Lys-Ser

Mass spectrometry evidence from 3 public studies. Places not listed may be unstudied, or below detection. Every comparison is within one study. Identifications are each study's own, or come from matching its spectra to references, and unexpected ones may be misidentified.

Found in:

- cultured cells (Veillonella parvula) [1 study]
- small intestine lumen (microbial community with Homo sapiens) [1 study]
- stool (microbial community with Homo sapiens) [1 study]
- feces (microbial community with Homo sapiens) [1 study]

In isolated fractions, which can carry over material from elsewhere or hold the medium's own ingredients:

- cultured cells, culture medium (Veillonella parvula) [1 study]

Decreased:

- trophozoite-stage Plasmodium falciparum 3D7 parasites in cultured human red blood cells; OSM-S-313 vs DMSO: 1.7-fold (n=4)